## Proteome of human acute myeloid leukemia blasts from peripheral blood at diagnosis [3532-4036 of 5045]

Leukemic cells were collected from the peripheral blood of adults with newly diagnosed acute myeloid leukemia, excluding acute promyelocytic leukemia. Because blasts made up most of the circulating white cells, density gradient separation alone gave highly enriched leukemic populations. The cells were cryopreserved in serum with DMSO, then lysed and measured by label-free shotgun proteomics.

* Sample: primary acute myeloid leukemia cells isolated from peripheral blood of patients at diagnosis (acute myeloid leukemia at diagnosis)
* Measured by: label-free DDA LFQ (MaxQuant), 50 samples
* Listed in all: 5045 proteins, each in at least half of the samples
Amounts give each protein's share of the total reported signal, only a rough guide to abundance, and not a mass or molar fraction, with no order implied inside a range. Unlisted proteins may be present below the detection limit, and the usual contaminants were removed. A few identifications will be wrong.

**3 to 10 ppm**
AAR2 (Protein AAR2 homolog); ABCD1 (ATP-binding cassette sub-family D member 1); ABT1 (Activator of basal transcription 1); ACAD10 (Acyl-CoA dehydrogenase family member 10); ACP2 (Lysosomal acid phosphatase); ACTBL2 (Beta-actin-like protein 2); ACTR10 (Actin-related protein 10); ACTR5 (Actin-related protein 5); ACY1 (Aminoacylase-1); ADAP1 (Arf-GAP with dual PH domain-containing protein 1); ADPRH (ADP-ribosylhydrolase ARH1); AHSP (Alpha-hemoglobin-stabilizing protein); AKAP17A (A-kinase anchor protein 17A); ALCAM (CD166 antigen); ALDH1A1 (Aldehyde dehydrogenase 1A1); ALG2 (Alpha-1,3/1,6-mannosyltransferase ALG2).
ANAPC5 (Anaphase-promoting complex subunit 5); ANAPC7 (Anaphase-promoting complex subunit 7); ANKRD28 (Serine/threonine-protein phosphatase 6 regulatory ankyrin repeat subunit A); ANO10 (Anoctamin-10); ARFGAP1 (ADP-ribosylation factor GTPase-activating protein 1); ARHGAP18 (Rho GTPase-activating protein 18); ARHGAP27 (Rho GTPase-activating protein 27); ARID4B (AT-rich interactive domain-containing protein 4B); ARL6IP6 (ADP-ribosylation factor-like protein 6-interacting protein 6); ATAD2 (ATPase family AAA domain-containing protein 2); ATP2C1 (Calcium-transporting ATPase type 2C member 1); ATP6AP1 (V-type proton ATPase subunit S1); AVL9 (Late secretory pathway protein AVL9 homolog); BCAP29 (B-cell receptor-associated protein 29); BCKDK (Branched-chain alpha-ketoacid dehydrogenase kinase); BCL11A (BCL11 transcription factor A).
BCR (Breakpoint cluster region protein); BET1 (BET1 homolog); BIN1 (Myc box-dependent-interacting protein 1); BIRC6 (Dual E2 ubiquitin-conjugating enzyme/E3 ubiquitin-protein ligase BIRC6); BLOC1S1 (Biogenesis of lysosome-related organelles complex 1 subunit 1); BNIP1 (Vesicle transport protein SEC20); BPGM (Bisphosphoglycerate mutase); BPHL (Serine hydrolase BPHL); BPNT2 (Golgi-resident adenosine 3',5'-bisphosphate 3'-phosphatase); BPTF (Nucleosome-remodeling factor subunit BPTF); BRAT1 (Integrator complex assembly factor BRAT1); BRD1 (Bromodomain-containing protein 1); BRD7 (Bromodomain-containing protein 7); C11orf98 (Uncharacterized protein C11orf98); C16orf54 (Transmembrane protein C16orf54); C19orf53 (Leydig cell tumor 10 kDa protein homolog).
C2orf49 (Ashwin); C9orf78 (Splicing factor C9orf78); CA5B (Carbonic anhydrase 5B, mitochondrial); CACTIN (Splicing factor Cactin); CALCOCO2 (Calcium-binding and coiled-coil domain-containing protein 2); CAMK2D (Calcium/calmodulin-dependent protein kinase type II subunit delta); CANT1 (Soluble calcium-activated nucleotidase 1); CARD9 (Caspase recruitment domain-containing protein 9); CASP4 (Caspase-4); CBX8 (Chromobox protein homolog 8); CCDC88A (Girdin); CD33 (Myeloid cell surface antigen CD33); CD34 (Hematopoietic progenitor cell antigen CD34); CD37 (Leukocyte antigen CD37); CD48 (CD48 antigen); CD59 (CD59 glycoprotein).
CD82 (CD82 antigen); CD93 (Complement component C1q receptor); CDC42SE2 (CDC42 small effector protein 2); CDK1 (Cyclin-dependent kinase 1); CDK12 (Cyclin-dependent kinase 12); CDK13 (Cyclin-dependent kinase 13); CDK2 (Cyclin-dependent kinase 2); CEBPA (CCAAT/enhancer-binding protein alpha); CEBPE (CCAAT/enhancer-binding protein epsilon); CENPB (Major centromere autoantigen B); CEP164 (Centrosomal protein of 164 kDa); CFAP44 (Cilia- and flagella-associated protein 44); CHCHD6 (MICOS complex subunit MIC25); CHD1 (Chromodomain-helicase-DNA-binding protein 1); CHMP3 (Charged multivesicular body protein 3); CIB1 (Calcium and integrin-binding protein 1).
CLCC1 (Chloride channel CLIC-like protein 1); CLEC11A (C-type lectin domain family 11 member A); CLIP2 (CAP-Gly domain-containing linker protein 2); CLPTM1 (Putative lipid scramblase CLPTM1); CMSS1 (Protein CMSS1); CNOT10 (CCR4-NOT transcription complex subunit 10); CNOT3 (CCR4-NOT transcription complex subunit 3); CNOT7 (CCR4-NOT transcription complex subunit 7); CNPY4 (Protein canopy homolog 4); COA6 (Cytochrome c oxidase assembly factor 6 homolog); COA7 (Cytochrome c oxidase assembly factor 7); COG8 (Conserved oligomeric Golgi complex subunit 8); COIL (Coilin); COL1A2 (Collagen alpha-2(I) chain); COMMD6 (COMM domain-containing protein 6); COPS7A (COP9 signalosome complex subunit 7a).
COQ3 (Ubiquinone biosynthesis O-methyltransferase, mitochondrial); COX15 (Heme A synthase COX15); CRBN (Protein cereblon); CRELD2 (Protein disulfide isomerase CRELD2); CRYL1 (Lambda-crystallin homolog); CTNND1 (Catenin delta-1); CTPS2 (CTP synthase 2); CUSTOS (Protein CUSTOS); CWC22 (Pre-mRNA-splicing factor CWC22 homolog); DAXX (Death domain-associated protein 6); DBN1 (Drebrin); DCAF8 (DDB1- and CUL4-associated factor 8); DCAKD (Dephospho-CoA kinase domain-containing protein); DCP1A (mRNA-decapping enzyme 1A); DCTD (Deoxycytidylate deaminase); DDX51 (ATP-dependent RNA helicase DDX51).
DEGS1 (Sphingolipid delta(4)-desaturase DES1); DENND3 (DENN domain-containing protein 3); DERL2/DERL3 (Derlin-2); DHX37 (Probable ATP-dependent RNA helicase DHX37); DMXL2 (DmX-like protein 2); DNAAF10 (Dynein axonemal assembly factor 10); DNTTIP1 (Deoxynucleotidyltransferase terminal-interacting protein 1); DOLPP1 (Dolichyldiphosphatase 1); DPAGT1 (UDP-N-acetylglucosamine--dolichyl-phosphate N-acetylglucosaminephosphotransferase); DPY19L1 (Protein C-mannosyl-transferase DPY19L1); DRG2 (Developmentally-regulated GTP-binding protein 2); DSN1 (Kinetochore-associated protein DSN1 homolog); DTD1 (D-aminoacyl-tRNA deacylase 1); DUS3L (tRNA-dihydrouridine(47) synthase [NAD(P)(+)]-like); EDC3 (Enhancer of mRNA-decapping protein 3); EFL1 (Elongation factor-like GTPase 1).
EFR3A (Protein EFR3 homolog A); EHD3 (EH domain-containing protein 3); EIF2D (Eukaryotic translation initiation factor 2D); EIPR1 (EARP and GARP complex-interacting protein 1); ELOA (Elongin-A); ELP1 (Elongator complex protein 1); ELP3 (Elongator complex protein 3); EMC8 (ER membrane protein complex subunit 8); ENGASE (Cytosolic endo-beta-N-acetylglucosaminidase); ENO2 (Gamma-enolase); ENPP4 (Bis(5'-adenosyl)-triphosphatase ENPP4); ERBIN (Erbin); ERCC3 (General transcription and DNA repair factor IIH helicase/translocase subunit XPB); ERCC5 (DNA excision repair protein ERCC-5); ERGIC3 (Endoplasmic reticulum-Golgi intermediate compartment protein 3); EXOC8 (Exocyst complex component 8).
FAM3C (Protein FAM3C); FAM98A (Protein FAM98A); FARS2 (Phenylalanine--tRNA ligase, mitochondrial); FBXO38 (F-box only protein 38); FBXO7 (F-box only protein 7); FCF1 (rRNA-processing protein FCF1 homolog); FCGR3B (Low affinity immunoglobulin gamma Fc region receptor III-B); FGL2 (Fibroleukin); FHOD1 (FH1/FH2 domain-containing protein 1); FMR1 (Fragile X messenger ribonucleoprotein 1); FNTB (Protein farnesyltransferase subunit beta); FOXRED1 (FAD-dependent oxidoreductase domain-containing protein 1); FXN (Frataxin, mitochondrial); FXR2 (RNA-binding protein FXR2); FYTTD1 (UAP56-interacting factor); GABARAPL2 (Gamma-aminobutyric acid receptor-associated protein-like 2).
GABPB1 (GA-binding protein subunit beta-1); GATD1 (Glutamine amidotransferase-like class 1 domain-containing protein 1); GBP4 (Guanylate-binding protein 4); GBP5 (Guanylate-binding protein 5); GCSH (Glycine cleavage system H protein, mitochondrial); GDAP2 (Ganglioside-induced differentiation-associated protein 2); GEMIN4 (Gem-associated protein 4); GFM2 (Ribosome-releasing factor 2, mitochondrial); GFPT1 (Glutamine--fructose-6-phosphate aminotransferase [isomerizing] 1); GGA3 (ADP-ribosylation factor-binding protein GGA3); GIMAP7 (GTPase IMAP family member 7); GK/GK3 (Glycerol kinase); GLTP (Glycolipid transfer protein); GNA15 (Guanine nucleotide-binding protein subunit alpha-15); GNPNAT1 (Glucosamine 6-phosphate N-acetyltransferase); GP1BA (Platelet glycoprotein Ib alpha chain).
GPATCH11 (G patch domain-containing protein 11); GPATCH8 (G patch domain-containing protein 8); GPR89A/GPR89B (Golgi pH regulator A); GTF2E1 (General transcription factor IIE subunit 1); GTF2H1 (General transcription factor IIH subunit 1); GTF2H4 (General transcription factor IIH subunit 4); GUK1 (Guanylate kinase); H1-1 (Histone H1.1); HAAO (3-hydroxyanthranilate 3,4-dioxygenase); HABP2 (Factor VII-activating protease); HACD2 (Very-long-chain (3R)-3-hydroxyacyl-CoA dehydratase 2); HBG1 (Hemoglobin subunit gamma-1); HBM (Hemoglobin subunit mu); HDDC2 (5'-deoxynucleotidase HDDC2); HIGD1A (HIG1 domain family member 1A, mitochondrial); HIP1R (Huntingtin-interacting protein 1-related protein).
HIRIP3 (HIRA-interacting protein 3); HLA-DMA (HLA class II histocompatibility antigen, DM alpha chain); HLA-DMB (HLA class II histocompatibility antigen, DM beta chain); HLA-DQB1 (HLA class II histocompatibility antigen, DQ beta 1 chain); HPF1 (Histone PARylation factor 1); HS1BP3 (HCLS1-binding protein 3); HSPA13 (Heat shock 70 kDa protein 13); HYPK (Huntingtin-interacting protein K); IDI1 (Isopentenyl-diphosphate Delta-isomerase 1); IFITM1/IFITM2/IFITM3 (Interferon-induced transmembrane protein 1); IGHG3 (Immunoglobulin heavy constant gamma 3); IGKV3-20 (Immunoglobulin kappa variable 3-20); IMP4 (U3 small nucleolar ribonucleoprotein protein IMP4); ING5 (Inhibitor of growth protein 5); INPPL1 (Phosphatidylinositol 3,4,5-trisphosphate 5-phosphatase 2); INTS7 (Integrator complex subunit 7).
INTS8 (Integrator complex subunit 8); IPO11 (Importin-11); IRF2 (Interferon regulatory factor 2); IRF2BP1 (Interferon regulatory factor 2-binding protein 1); JAGN1 (Protein jagunal homolog 1); KAT8 (Histone acetyltransferase KAT8); KPNA2 (Importin subunit alpha-1); KRAS (GTPase KRas); KYAT3 (Kynurenine--oxoglutarate transaminase 3); LACTB2 (Endoribonuclease LACTB2); LANCL2 (LanC-like protein 2); LARP4B (La-related protein 4B); LAT2 (Linker for activation of T-cells family member 2); LDAH (Lipid droplet-associated hydrolase); LGALS12 (Galectin-12); LGALS8 (Galectin-8).
LGMN (Legumain); LIG1 (DNA ligase 1); LIMD1 (LIM domain-containing protein 1); LLPH (Protein LLP homolog); LPP (Lipoma-preferred partner); LRMDA (Leucine-rich melanocyte differentiation-associated protein); LRRC8C (Volume-regulated anion channel subunit LRRC8C); LRRFIP2 (Leucine-rich repeat flightless-interacting protein 2); LSM12 (Protein LSM12); LSM14B (Protein LSM14 homolog B); LYRM7 (Complex III assembly factor LYRM7); LZIC (Protein LZIC); MAGEE1 (Melanoma-associated antigen E1); MAP1A (Microtubule-associated protein 1A); MAP2K4 (Dual specificity mitogen-activated protein kinase kinase 4); MAP4K4 (Mitogen-activated protein kinase kinase kinase kinase 4).
MAP7D1 (MAP7 domain-containing protein 1); MARCHF5 (E3 ubiquitin-protein ligase MARCHF5); MARCKSL1 (MARCKS-related protein); MAZ (Myc-associated zinc finger protein); MCEMP1 (Mast cell-expressed membrane protein 1); MCM3AP (Germinal-center associated nuclear protein); MCTP2 (Multiple C2 and transmembrane domain-containing protein 2); MECR (Enoyl-[acyl-carrier-protein] reductase, mitochondrial); MED14 (Mediator of RNA polymerase II transcription subunit 14); MED20 (Mediator of RNA polymerase II transcription subunit 20); MED4 (Mediator of RNA polymerase II transcription subunit 4); MEF2D (Myocyte-specific enhancer factor 2D); MEST (Mesoderm-specific transcript homolog protein); METTL13 (eEF1A lysine and N-terminal methyltransferase); METTL14 (N(6)-adenosine-methyltransferase non-catalytic subunit METTL14); MICU2 (Calcium uptake protein 2, mitochondrial).
MIOS (GATOR2 complex protein MIOS); MIPEP (Mitochondrial intermediate peptidase); MLKL (Mixed lineage kinase domain-like protein); MLLT1 (Protein ENL); MLST8 (Target of rapamycin complex subunit LST8); MMAA (Methylmalonic aciduria type A protein, mitochondrial); MMAB (Corrinoid adenosyltransferase MMAB); MON2 (Protein MON2 homolog); MRPL10 (Large ribosomal subunit protein uL10m); MRPL27 (Large ribosomal subunit protein bL27m); MRPL30 (Large ribosomal subunit protein uL30m); MRPL43 (Large ribosomal subunit protein mL43); MRPL48 (Large ribosomal subunit protein mL48); MRPL52 (Large ribosomal subunit protein mL52); MRPL55 (Large ribosomal subunit protein mL55); MRPL9 (Large ribosomal subunit protein bL9m).
MRPS10 (Small ribosomal subunit protein uS10m); MRPS12 (Small ribosomal subunit protein uS12m); MRPS25 (Small ribosomal subunit protein mS25); MRPS28 (Small ribosomal subunit protein bS1m); MRPS6 (Small ribosomal subunit protein bS6m); MSRB3 (Methionine-R-sulfoxide reductase B3); MT-CYB (Cytochrome b); MT-ND4 (NADH-ubiquinone oxidoreductase chain 4); MTM1 (Myotubularin); MTRES1 (Mitochondrial transcription rescue factor 1); MYO1E (Unconventional myosin-Ie); NAA25 (N-alpha-acetyltransferase 25, NatB auxiliary subunit); NCAPG (Condensin complex subunit 3); NCAPH (Condensin complex subunit 2); NCK1 (SH2/SH3 adapter protein NCK1); NDUFA1 (NADH dehydrogenase [ubiquinone] 1 alpha subcomplex subunit 1).
NENF (Neudesin); NFIC (Nuclear factor 1 C-type); NFU1 (NFU1 iron-sulfur cluster scaffold homolog, mitochondrial); NHLRC2 (NHL repeat-containing protein 2); NKRF (NF-kappa-B-repressing factor); NKTR (NK-tumor recognition protein); NR3C1 (Glucocorticoid receptor); NRGN (Neurogranin); NSD1 (Histone-lysine N-methyltransferase, H3 lysine-36 specific); NSL1 (Kinetochore-associated protein NSL1 homolog); NSMCE4A (Non-structural maintenance of chromosomes element 4 homolog A); NUB1 (NEDD8 ultimate buster 1); NUDT1 (Oxidized purine nucleoside triphosphate hydrolase); NUDT2 (Bis(5'-nucleosyl)-tetraphosphatase [asymmetrical]); NUFIP2 (FMR1-interacting protein NUFIP2); OBSCN (Obscurin).
OMA1 (Metalloendopeptidase OMA1, mitochondrial); ORC3 (Origin recognition complex subunit 3); ORC4 (Origin recognition complex subunit 4); ORM1 (Alpha-1-acid glycoprotein 1); OSBPL11 (Oxysterol-binding protein-related protein 11); OSBPL9 (Oxysterol-binding protein-related protein 9); PAN2 (PAN2-PAN3 deadenylation complex catalytic subunit PAN2); PARP10 (Protein mono-ADP-ribosyltransferase PARP10); PARS2 (Probable proline--tRNA ligase, mitochondrial); PCNT (Pericentrin); PCYT2 (Ethanolamine-phosphate cytidylyltransferase); PDCL3 (Phosducin-like protein 3); PDXP (Chronophin); PEA15 (Astrocytic phosphoprotein PEA-15); PHF14 (PHD finger protein 14); PHF2 (Lysine-specific demethylase PHF2).
PHF8 (Histone lysine demethylase PHF8); PIP4P1 (Type 1 phosphatidylinositol 4,5-bisphosphate 4-phosphatase); PIP4P2 (Type 2 phosphatidylinositol 4,5-bisphosphate 4-phosphatase); PLA2G4A (Cytosolic phospholipase A2); POLD3 (DNA polymerase delta subunit 3); POLG (DNA polymerase subunit gamma-1); POLG2 (DNA polymerase subunit gamma-2); POLR1D (DNA-directed RNA polymerases I and III subunit RPAC2); POLR1E (DNA-directed RNA polymerase I subunit RPA49); POLR1F (DNA-directed RNA polymerase I subunit RPA43); POLR2F (DNA-directed RNA polymerases I, II, and III subunit RPABC2); POLR3A (DNA-directed RNA polymerase III subunit RPC1); PPAN (Suppressor of SWI4 1 homolog); PPFIA3 (Liprin-alpha-3); PPP3R1 (Calcineurin subunit B type 1); PRCC (Proline-rich protein PRCC).
PRKD2 (Serine/threonine-protein kinase D2); PRPF39 (Pre-mRNA-processing factor 39); PSME3IP1 (PSME3-interacting protein); PSMG2 (Proteasome assembly chaperone 2); PTP4A2 (Protein tyrosine phosphatase type IVA 2); PUM2 (Pumilio homolog 2); PUS7 (Pseudouridylate synthase 7 homolog); Q6ZSR9 (Uncharacterized protein FLJ45252); RAB34 (Ras-related protein Rab-34); RAB4A (Ras-related protein Rab-4A); RAB9A (Ras-related protein Rab-9A); RABGGTA (Geranylgeranyl transferase type-2 subunit alpha); RALGAPB (Ral GTPase-activating protein subunit beta); RAMAC (RNA guanine-N7 methyltransferase activating subunit); RANBP9 (Ran-binding protein 9); RASA2 (Ras GTPase-activating protein 2).
RBBP6 (E3 ubiquitin-protein ligase RBBP6); RBKS (Ribokinase); RBM34 (RNA-binding protein 34); RBM4B (RNA-binding protein 4B); RBMXL1 (RNA binding motif protein, X-linked-like-1); RCC1L (RCC1-like G exchanging factor-like protein); RDH13 (Retinol dehydrogenase 13); REPS1 (RalBP1-associated Eps domain-containing protein 1); RFX5 (DNA-binding protein RFX5); RHEB (GTP-binding protein Rheb); RHOC (Rho-related GTP-binding protein RhoC); RIDA (2-iminobutanoate/2-iminopropanoate deaminase); RIGI (Antiviral innate immune response receptor RIG-I); RILPL2 (RILP-like protein 2); RIMOC1 (RAB7A-interacting MON1-CCZ1 complex subunit 1); RIOX2 (Ribosomal oxygenase 2).
RMC1 (Regulator of MON1-CCZ1 complex); RNF31 (E3 ubiquitin-protein ligase RNF31); RNF5 (E3 ubiquitin-protein ligase RNF5); RPP40 (Ribonuclease P protein subunit p40); RSBN1 (Lysine-specific demethylase 9); RTF2 (Replication termination factor 2); RTN1 (Reticulon-1); RUNX3 (Runt-related transcription factor 3); RXRA (Retinoic acid receptor RXR-alpha); RYBP (RING1 and YY1-binding protein); SAMSN1 (SAM domain-containing protein SAMSN-1); SAP130 (Histone deacetylase complex subunit SAP130); SAP30 (Histone deacetylase complex subunit SAP30); SCAF1 (Splicing factor, arginine/serine-rich 19); SCAMP4 (Secretory carrier-associated membrane protein 4); SCRIB (Protein scribble homolog).
SCRN2 (Secernin-2); SCYL2 (SCY1-like protein 2); SDAD1 (Protein SDA1 homolog); SEC24A (Protein transport protein Sec24A); SELPLG (P-selectin glycoprotein ligand 1); SEMA4A (Semaphorin-4A); SENP3 (Sentrin-specific protease 3); SEPHS2 (Selenide, water dikinase 2); SERF2 (Small EDRK-rich factor 2); SETD2 (Histone-lysine N-methyltransferase SETD2); SFSWAP (Splicing factor, suppressor of white-apricot homolog); SFXN2 (Sideroflexin-2); SFXN4 (Sideroflexin-4); SFXN5 (Sideroflexin-5); SGSH (N-sulphoglucosamine sulphohydrolase); SHMT1 (Serine hydroxymethyltransferase, cytosolic).
SHOC2 (Leucine-rich repeat protein SHOC-2); SIGIRR (Single Ig IL-1-related receptor); SIRT3 (NAD-dependent protein deacetylase sirtuin-3, mitochondrial); SIRT5 (NAD-dependent protein deacylase sirtuin-5, mitochondrial); SLC12A6 (Solute carrier family 12 member 6); SLC16A3 (Monocarboxylate transporter 4); SLC25A19 (Mitochondrial thiamine pyrophosphate carrier); SLC27A1 (Long-chain fatty acid transport protein 1); SLC30A5 (Proton-coupled zinc antiporter SLC30A5); SLC35B2 (Adenosine 3'-phospho 5'-phosphosulfate transporter 1); SLC39A11 (Zinc transporter ZIP11); SLFN11 (Schlafen family member 11); SLFN5 (Schlafen family member 5); SLMAP (Sarcolemmal membrane-associated protein); SMARCAD1 (SWI/SNF-related matrix-associated actin-dependent regulator of chromatin subfamily A containing DEAD/H box 1); SMARCD1 (SWI/SNF-related matrix-associated actin-dependent regulator of chromatin subfamily D member 1).
SNRNP27 (U4/U6.U5 small nuclear ribonucleoprotein 27 kDa protein); SNX18 (Sorting nexin-18); SORT1 (Sortilin); SPAST (Spastin); SPPL2A (Signal peptide peptidase-like 2A); SRBD1 (S1 RNA-binding domain-containing protein 1); SRPK2 (SRSF protein kinase 2); STAMBP (STAM-binding protein); STAU1 (Double-stranded RNA-binding protein Staufen homolog 1); STK39 (STE20/SPS1-related proline-alanine-rich protein kinase); STX10 (Syntaxin-10); STX16 (Syntaxin-16); SUDS3 (Sin3 histone deacetylase corepressor complex component SDS3); SUMO3 (Small ubiquitin-related modifier 3); SYAP1 (Synapse-associated protein 1); SYNJ2BP (Synaptojanin-2-binding protein).
SYVN1 (E3 ubiquitin-protein ligase synoviolin); TACC1 (Transforming acidic coiled-coil-containing protein 1); TADA3 (Transcriptional adapter 3); TAF10 (Transcription initiation factor TFIID subunit 10); TAF4 (Transcription initiation factor TFIID subunit 4); TAF5 (Transcription initiation factor TFIID subunit 5); TAPBPL (Tapasin-related protein); TBC1D10B (TBC1 domain family member 10B); TBC1D13 (TBC1 domain family member 13); TBC1D2 (TBC1 domain family member 2A); TBC1D23 (TBC1 domain family member 23); TCF12 (Transcription factor 12); TGOLN2 (Trans-Golgi network integral membrane protein 2); THAP11 (THAP domain-containing protein 11); THOC7 (THO complex subunit 7); TK2 (Thymidine kinase 2, mitochondrial).
TMED3 (Transmembrane emp24 domain-containing protein 3); TMED8 (Protein TMED8); TMEM65 (Transmembrane protein 65); TMEM87A (Transmembrane protein 87A); TMPPE (Transmembrane protein with metallophosphoesterase domain); TMUB1 (Transmembrane and ubiquitin-like domain-containing protein 1); TNIK (TRAF2 and NCK-interacting protein kinase); TNS3 (Tensin-3); TOE1 (Target of EGR1 protein 1); TOMM34 (Mitochondrial import receptor subunit TOM34); TOR2A (Torsin-2A); TPMT (Thiopurine S-methyltransferase); TRAPPC5 (Trafficking protein particle complex subunit 5); TRAPPC6B (Trafficking protein particle complex subunit 6B); TRAPPC8 (Trafficking protein particle complex subunit 8); TRIM24 (Transcription intermediary factor 1-alpha).
TRMT1 (tRNA (guanine(26)-N(2))-dimethyltransferase); TRMT61A (tRNA (adenine(58)-N(1))-methyltransferase catalytic subunit TRMT61A); TSC22D4 (TSC22 domain family protein 4); TTC38 (Tetratricopeptide repeat protein 38); UAP1L1 (UDP-N-acetylhexosamine pyrophosphorylase-like protein 1); UBE2A (Ubiquitin-conjugating enzyme E2 A); UBE2D1/UBE2D4 (Ubiquitin-conjugating enzyme E2 D1); UBE2E1 (Ubiquitin-conjugating enzyme E2 E1); UBE2J1 (Ubiquitin-conjugating enzyme E2 J1); UBE4B (Ubiquitin conjugation factor E4 B); UBR2 (E3 ubiquitin-protein ligase UBR2); UBR5 (E3 ubiquitin-protein ligase UBR5); UGDH (UDP-glucose 6-dehydrogenase); UIMC1 (BRCA1-A complex subunit RAP80); URB2 (Unhealthy ribosome biogenesis protein 2 homolog); USF2 (Upstream stimulatory factor 2).
USP19 (Ubiquitin carboxyl-terminal hydrolase 19); UTP11 (Probable U3 small nucleolar RNA-associated protein 11); UXS1 (UDP-glucuronic acid decarboxylase 1); VPS51 (Vacuolar protein sorting-associated protein 51 homolog); VPS72 (Vacuolar protein sorting-associated protein 72 homolog); VTI1B (Vesicle transport through interaction with t-SNAREs homolog 1B); VWA8 (von Willebrand factor A domain-containing protein 8); VWF (von Willebrand factor); WASHC2C (WASH complex subunit 2C); WDR55 (WD repeat-containing protein 55); WDR74 (WD repeat-containing protein 74); WDR89 (WD repeat-containing protein 89); WIPI2 (WD repeat domain phosphoinositide-interacting protein 2); WIZ (Protein Wiz); WNK1 (Serine/threonine-protein kinase WNK1); XRN1 (5'-3' exoribonuclease 1).
YEATS4 (YEATS domain-containing protein 4); YTHDF2 (YTH domain-containing family protein 2); ZAP70 (Tyrosine-protein kinase ZAP-70); ZBTB14 (Zinc finger and BTB domain-containing protein 14); ZEB2 (Zinc finger E-box-binding homeobox 2); ZNF24 (Zinc finger protein 24); ZNF622 (Cytoplasmic 60S subunit biogenesis factor ZNF622); ZNF740 (Zinc finger protein 740); ZNF830 (Zinc finger protein 830).